# Rattus norvegicus Arglu1, Arginine and glutamate-rich protein 1

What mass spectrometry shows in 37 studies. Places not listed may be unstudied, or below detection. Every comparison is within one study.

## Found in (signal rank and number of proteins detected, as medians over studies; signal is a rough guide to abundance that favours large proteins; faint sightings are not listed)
- INS-1 832/13 cells | rank 810 of 3200 (1 study)
- spleen | rank 880 of 2600 (1 study)
- nucleus accumbens | rank 1300 of 5900 (2 studies, 580 to 2100)
- glomerulus | rank 1500 of 6200 (1 study)
- lung | rank 1800 of 6400 (2 studies, 1600 to 2000)
- spermatocytes | rank 1500 of 4300 (1 study)
- kidney tubules | rank 1800 of 5900 (1 study)
- INS-1E cells | rank 2400 of 10000 (1 study)
- INS-1 cells | rank 1700 of 5000 (1 study)
- kidney | rank 1700 of 5100 (5 studies, 1400 to 3500)
- heart primordium | rank 2100 of 7200 (1 study)
- bone marrow mesenchymal stromal cells | rank 2100 of 7300 (1 study)
- cerebellum molecular layer | rank 1800 of 5100 (1 study)
- testis | rank 1400 of 2900 (3 studies, 1300 to 1900)
- spermatids | rank 1800 of 4200 (1 study)
- primitive heart tube | rank 2500 of 7100 (1 study)
- liver | rank 1700 of 2600 (3 studies, 1600 to 2500)
- hippocampus | rank 2900 of 8000 (3 studies, 1500 to 4000)
- spinal cord | rank 2500 of 6000 (2 studies, 2100 to 3000)
- cerebellar white matter | rank 2300 of 4900 (1 study)
- heart | rank 2700 of 6500 (2 studies, 2200 to 3200)
- brain | rank 2000 of 3200 (3 studies, 1600 to 3700)
- medial prefrontal cortex | rank 2400 of 4500 (1 study)
- trigeminal ganglion | rank 2600 of 4800 (1 study)
- cardiomyocytes | rank 2800 of 5500 (1 study)
- cultured neuronal cells | rank 3000 of 6300 (1 study)
- cortical neurons | rank 2700 of 4700 (1 study)
- lateral septum | rank 2400 of 3800 (1 study)
- left atrium | rank 3100 of 5600 (1 study)
- neurointermediate lobe of pituitary | rank 3500 of 7400 (2 studies, 3500 to 3600)
- Sertoli cells | rank 2800 of 4400 (1 study)
- left ventricle | rank 3300 of 5400 (1 study)
- right ventricle | rank 3500 of 5300 (1 study)
- right atrium | rank 3800 of 5700 (1 study)
- NR8383 cells | rank 4000 of 6000 (1 study)

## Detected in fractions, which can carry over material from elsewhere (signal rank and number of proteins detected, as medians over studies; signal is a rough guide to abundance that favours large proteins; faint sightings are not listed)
- forebrain, nucleus | rank 23 of 850 (1 study)
- INS-1E cells, nucleus | rank 480 of 9300 (1 study)

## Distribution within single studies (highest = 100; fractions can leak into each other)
- spleen 100, testis 55, brain 55, lung 35, down to liver 30
- testis 100, kidney 34, lung 27
- fractions of INS-1E cells: nucleus 100, whole 9, membranes 6, cytoplasm 3

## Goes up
- Torin1 vs untreated, wild type, in rat RCS chondrosarcoma cells: 1.6x (n=4)

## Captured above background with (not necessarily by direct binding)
- Flag-TSC22D1 pull-down vs Flag vector control, both at 2 mM glucose, in anti-FLAG pull-downs from rat INS-1E cells transfected with Flag-TSC22D1 or empty Flag vector vs anti-FLAG pull-downs from rat INS-1E cells transfected with empty Flag vector: 6.5x (n=3)

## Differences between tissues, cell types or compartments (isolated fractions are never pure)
- defect callus with scaffold vs contralateral bone, diabetic rats, 21 days, in femoral bone tissue of rats: 1.7x higher (n=4)
- cytoplasm vs total lysate, in Rattus norvegicus INS-1E cells: 4.9x lower (n=3)
- membrane fraction vs total lysate, in Rattus norvegicus INS-1E cells: 1.9x lower (n=3)
- nucleus vs total lysate, in Rattus norvegicus INS-1E cells: 11x higher (n=3)
- testis vs liver, both fresh frozen, in Rattus norvegicus: 2x higher (n=4)
- testis vs kidney, in Rattus norvegicus: 3x higher (n=4)